Title: C3H1-type domain-containing protein (LDBPK_310090), Leishmania donovani

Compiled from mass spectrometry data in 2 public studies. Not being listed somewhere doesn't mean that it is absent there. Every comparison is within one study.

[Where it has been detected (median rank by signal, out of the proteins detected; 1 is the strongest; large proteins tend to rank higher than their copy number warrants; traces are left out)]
- axenic amastigotes — no. 41 of 2500 (1 study)
- cultured cells — no. 400 of 5800 (2 studies, 390 to 410)

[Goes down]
- Leishmania donovani ornithine decarboxylase deletion (del-odc) promastigotes | 48 h putrescine starvation vs putrescine-supplemented 0 h | 1.7-fold (n=3)
- Leishmania donovani spermidine synthase deletion (del-spdsyn) promastigotes | 48 h spermidine starvation vs spermidine-supplemented 0 h | 1.5-fold (n=3)